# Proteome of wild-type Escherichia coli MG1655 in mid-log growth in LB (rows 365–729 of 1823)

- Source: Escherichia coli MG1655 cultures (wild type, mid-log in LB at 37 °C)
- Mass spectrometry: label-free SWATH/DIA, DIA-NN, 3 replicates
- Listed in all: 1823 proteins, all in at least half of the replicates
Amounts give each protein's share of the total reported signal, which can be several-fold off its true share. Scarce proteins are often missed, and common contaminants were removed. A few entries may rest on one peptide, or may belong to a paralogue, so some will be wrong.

365. yahJ  350 ppm, seen in 2 of 3
366. kdsA  350 ppm
367. wbbI  350 ppm
368. nuoE  350 ppm
369. tmaR  350 ppm
370. surA  350 ppm
371. ydfG  350 ppm
372. panB  340 ppm
373. dacA  340 ppm
374. fdoG  340 ppm
375. nfuA  340 ppm
376. speB  340 ppm
377. maeB  340 ppm
378. atpC  340 ppm
379. lepA  340 ppm
380. folX  340 ppm
381. yeaD  340 ppm
382. mdoG  340 ppm
383. hldE  330 ppm
384. metG  330 ppm
385. suhB  330 ppm
386. frmA  330 ppm
387. tdh  330 ppm
388. sdaB  330 ppm
389. ybeD  330 ppm
390. hslO  320 ppm
391. can  320 ppm
392. uspA  320 ppm
393. bamB  320 ppm
394. metQ  320 ppm
395. carA  320 ppm
396. ydgH  310 ppm
397. proV  310 ppm
398. sdaC  310 ppm
399. oppF  310 ppm
400. hinT  310 ppm
401. eco  310 ppm
402. yebO  310 ppm
403. gloA  310 ppm
404. pheS  310 ppm
405. yeiP  310 ppm
406. galE  310 ppm
407. ygfZ  310 ppm
408. zapG  300 ppm
409. tatA  300 ppm
410. deoB  300 ppm
411. fruA  300 ppm
412. secA  300 ppm
413. ubiK  300 ppm
414. serC  300 ppm
415. argS  300 ppm
416. miaB  300 ppm
417. tyrS  290 ppm
418. mprA  290 ppm
419. der  290 ppm
420. lldD  290 ppm
421. srlE  290 ppm
422. ribE  280 ppm
423. obgE  280 ppm
424. secG  280 ppm
425. gnsA/gnsB  280 ppm
426. thiI  280 ppm
427. ppiC  280 ppm
428. ptsH  280 ppm
429. ppiD  280 ppm
430. hisS  280 ppm
431. deoC  270 ppm
432. rodZ  270 ppm
433. pyrH  270 ppm
434. katG  270 ppm
435. map  270 ppm
436. frsA  270 ppm
437. yqjD  270 ppm
438. pgm  270 ppm
439. pepQ  270 ppm
440. minE  270 ppm
441. ddlA  270 ppm
442. ligA  260 ppm
443. ycaO  260 ppm
444. yhgF  260 ppm
445. pepB  260 ppm
446. mlaA  260 ppm
447. bamC  260 ppm
448. trpS  260 ppm
449. cpxR  260 ppm
450. luxS  260 ppm
451. ybiS  250 ppm
452. rne  250 ppm
453. osmY  250 ppm
454. yidC  250 ppm
455. topA  250 ppm
456. hflK  250 ppm
457. nuoI  250 ppm
458. glpA  250 ppm
459. mtnN  240 ppm
460. cdd  240 ppm
461. degP  240 ppm
462. ompR  240 ppm
463. tolB  240 ppm
464. fdoH  240 ppm
465. rimO  240 ppm
466. mrp  240 ppm
467. purU  240 ppm
468. ibpB  240 ppm
469. acrB  230 ppm
470. fruB  230 ppm
471. kbp  230 ppm
472. purR  230 ppm
473. proX  230 ppm
474. folD  230 ppm
475. ycaR  230 ppm
476. mlaC  230 ppm
477. mipA  230 ppm
478. menB  230 ppm
479. ucpA  230 ppm
480. mgtA  230 ppm
481. tcyP  220 ppm
482. ispF  220 ppm
483. hsdM  220 ppm
484. fre  220 ppm
485. parC  220 ppm
486. fldA  220 ppm
487. mpl  220 ppm
488. orn  220 ppm
489. rraA  220 ppm
490. bamE  220 ppm
491. galK  220 ppm
492. guaC  220 ppm
493. fnr  220 ppm
494. cpoB  220 ppm
495. selD  210 ppm
496. thrA  210 ppm
497. nfsB  210 ppm
498. rluB  210 ppm
499. dadA  210 ppm
500. phoP  210 ppm
501. fecA  210 ppm
502. btuB  210 ppm
503. hdeA  210 ppm
504. ibaG  200 ppm
505. rnc  200 ppm
506. ppc  200 ppm
507. yihI  200 ppm
508. ribC  200 ppm
509. carB  200 ppm
510. yedD  200 ppm
511. fdnG/fdoG  200 ppm
512. nadE  200 ppm
513. ribB  200 ppm
514. yihD  200 ppm
515. nuoH  200 ppm
516. yeiR  200 ppm
517. ubiE  190 ppm
518. damX  190 ppm
519. ispG  190 ppm
520. ihfB  190 ppm
521. yceD  190 ppm
522. srmB  190 ppm
523. bglA  190 ppm
524. yfiF  190 ppm
525. gadA/gadB  190 ppm
526. plsB  190 ppm
527. fdx  190 ppm
528. osmC  190 ppm
529. mlaD  190 ppm
530. uxuA  190 ppm
531. ycdY  190 ppm
532. lptA  180 ppm
533. maeA  180 ppm
534. cmk  180 ppm
535. folE  180 ppm
536. yiaD  180 ppm
537. proB  180 ppm
538. manA  180 ppm
539. glmU  180 ppm
540. udk  180 ppm
541. proC  180 ppm
542. yjdM  180 ppm
543. yicC  180 ppm
544. dnaN  180 ppm
545. yeeN  180 ppm
546. aceB  180 ppm
547. dut  170 ppm
548. gnsB  170 ppm
549. yfgD  170 ppm
550. panC  170 ppm
551. lptD  170 ppm
552. pntA  170 ppm
553. ybaB  170 ppm
554. nfsA  170 ppm
555. rraB  170 ppm
556. nrdB  170 ppm
557. trmJ  170 ppm
558. glpB  170 ppm
559. proA  170 ppm
560. kdsB  170 ppm
561. ybiT  170 ppm
562. serA  170 ppm
563. galM  170 ppm
564. ghrB  170 ppm
565. hxpB  170 ppm
566. purC  170 ppm
567. ribA  170 ppm
568. fmt  170 ppm
569. rsmC  170 ppm
570. dolP  170 ppm
571. tcyJ  170 ppm
572. yfcL  170 ppm
573. ybhC  160 ppm
574. hscA  160 ppm
575. fdnH/fdoH  160 ppm
576. pmbA  160 ppm
577. moaB  160 ppm
578. rlmE  160 ppm
579. sthA  160 ppm
580. hemC  160 ppm
581. yagU  160 ppm
582. hemY  160 ppm
583. narL  160 ppm
584. ppsA  160 ppm
585. dsdA  160 ppm
586. pepA  160 ppm
587. gmk  160 ppm
588. glpR  160 ppm
589. mog  160 ppm
590. sdhD  160 ppm
591. pyrC  160 ppm
592. fdhE  160 ppm
593. mukB  160 ppm
594. rdgB  160 ppm
595. artI  160 ppm
596. metJ  160 ppm
597. yggE  150 ppm
598. rimP  150 ppm
599. queA  150 ppm
600. ispB  150 ppm
601. prc  150 ppm
602. rlmN  150 ppm
603. trhP  150 ppm
604. mscL  150 ppm
605. potA  150 ppm
606. ybcJ  150 ppm
607. rpe  150 ppm
608. yfcZ  150 ppm
609. tatE  150 ppm
610. mnmA  150 ppm
611. lamB  150 ppm
612. rcsB  150 ppm
613. rfbC  150 ppm
614. arcB  150 ppm
615. manZ  150 ppm
616. mioC  140 ppm
617. polA  140 ppm
618. ygiN  140 ppm
619. tsaB  140 ppm
620. smpB  140 ppm
621. putA  140 ppm
622. ldhA  140 ppm
623. iscA  140 ppm
624. glk  140 ppm
625. rbsK  140 ppm
626. oppB  140 ppm
627. lpxA  140 ppm
628. nupC  140 ppm
629. corA  140 ppm
630. yhbS  140 ppm
631. ttcA  140 ppm
632. glnH  140 ppm
633. add  140 ppm
634. dcuA  140 ppm
635. clpA  140 ppm
636. xseB  140 ppm
637. ftsY  140 ppm
638. ydgA  140 ppm
639. deoA  140 ppm
640. ppnN  140 ppm
641. msrC  130 ppm
642. gor  130 ppm
643. rsuA  130 ppm
644. proXp-y  130 ppm
645. lepB  130 ppm
646. ydjA  130 ppm
647. wrbA  130 ppm
648. folP  130 ppm
649. tsaD  130 ppm
650. hdhA  130 ppm
651. rihA  130 ppm
652. engB  130 ppm
653. gltB  130 ppm
654. frdB  130 ppm
655. iscR  130 ppm
656. sseA  130 ppm
657. cnoX  130 ppm
658. pth  130 ppm
659. darP  130 ppm
660. murE  130 ppm
661. kdsC  130 ppm
662. mglA  130 ppm
663. rcsF  130 ppm
664. yibL  130 ppm
665. thrB  130 ppm
666. cysN  130 ppm
667. ispH  130 ppm
668. lpoA  130 ppm
669. yggS  130 ppm
670. prmA  130 ppm
671. ispA  130 ppm
672. xthA  120 ppm
673. bfr  120 ppm
674. ftsI  120 ppm
675. nagA  120 ppm
676. tgt  120 ppm
677. dsbC  120 ppm
678. tldD  120 ppm
679. prmB  120 ppm
680. yejL  120 ppm
681. lasT  120 ppm
682. mscS  120 ppm
683. uspF  120 ppm
684. rlmI  120 ppm
685. hmp  120 ppm
686. dcd  120 ppm
687. narG  120 ppm
688. ubiD  120 ppm
689. yecJ  120 ppm
690. yffB  120 ppm
691. yccU  120 ppm
692. yciN  120 ppm
693. gshB  120 ppm
694. yaeH  120 ppm
695. mglC  120 ppm
696. hemX  120 ppm
697. era  120 ppm
698. ybjP  120 ppm
699. nanK  120 ppm
700. bglX  120 ppm
701. kdgR  120 ppm
702. rsmB  120 ppm
703. yedF  120 ppm
704. nanQ  120 ppm
705. yceH  120 ppm
706. rlmB  120 ppm
707. dnaA  120 ppm
708. dppA  120 ppm
709. rsmH  120 ppm
710. emrA  120 ppm
711. ydhF  120 ppm
712. hchA  120 ppm
713. lolB  110 ppm
714. rluC  110 ppm
715. mlaB  110 ppm
716. ybjN  110 ppm
717. yfeX  110 ppm
718. yfgM  110 ppm
719. mukE  110 ppm
720. moeA  110 ppm
721. plsC  110 ppm
722. yncE  110 ppm
723. rsmG  110 ppm
724. cysB  110 ppm
725. tsaC  110 ppm
726. lpxD  110 ppm
727. nuoM  110 ppm
728. pyrF  110 ppm
729. thyA  110 ppm